# Homo sapiens Troponin I, cardiac muscle (TNNI3)

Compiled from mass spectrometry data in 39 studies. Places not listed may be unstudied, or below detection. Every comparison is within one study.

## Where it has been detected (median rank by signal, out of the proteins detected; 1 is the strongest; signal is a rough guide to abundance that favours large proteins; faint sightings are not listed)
* interventricular septum [no. 14 of 5400 (1 study)]
* heart left ventricle [no. 22 of 3100 (5 studies, 17 to 44)]
* left ventricle myocardium [no. 21 of 2700 (3 studies, 8 to 190)]
* left ventricle [no. 35 of 5000 (5 studies, 20 to 150)]
* heart [no. 28 of 2400 (6 studies, 13 to 85)]
* right atrium [no. 42 of 5200 (2 studies, 33 to 52)]
* left atrium [no. 57 of 5300 (1 study)]
* right atrial appendage [no. 51 of 3900 (1 study)]
* myocardium [no. 47 of 2800 (1 study)]
* left atrial appendage [no. 62 of 2200 (1 study)]
* right ventricle myocardium [no. 130 of 2600 (1 study)]
* iPSC-derived cardiomyocytes [no. 700 of 4600 (6 studies, 200 to 6700)]
* cardiac organoids [no. 780 of 5200 (2 studies, 690 to 870)]
* mitral valve [no. 710 of 3000 (1 study)]
* skin-derived mast cells [no. 930 of 4100 (1 study)]
* OV81.2 cells [no. 2800 of 7200 (1 study)]
* stem cell-derived cardiomyocyte aggregates [no. 2200 of 4000 (1 study)]
* VL-17A cells [no. 3500 of 6100 (1 study)]

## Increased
* day 60 vs day 5 of maturation, wild type — human iPSC-derived cardiomyocytes — quantified only in WT day 60 flat (n=3)

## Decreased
* MYC-CCNT1 modRNA vs mock transfection, 48 h — human pluripotent stem cell-derived 2D cardiomyocytes — 1.6x

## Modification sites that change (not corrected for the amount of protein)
* K164 ubiquitylation (GlyGly on lysine) (P19429): atrial fibrillation vs sinus rhythm — left atrial appendage tissue of patients undergoing cardiac valve surgery — 1.6x lower (n=3)
* S6 phosphorylation (P19429): advanced heart failure vs non-failing control — left ventricle myocardium of adult humans — 1.6x lower (n=8)